Title: Apis mellifera 551684 (Ferritin) [A0A7M7R7Z9]

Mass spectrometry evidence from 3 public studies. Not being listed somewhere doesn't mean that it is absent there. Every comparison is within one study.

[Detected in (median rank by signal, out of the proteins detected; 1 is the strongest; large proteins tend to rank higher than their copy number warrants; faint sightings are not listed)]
venom — no. 110 of 450 (1 study)
sperm — no. 500 of 3400 (1 study)
whole body — no. 650 of 1700 (1 study)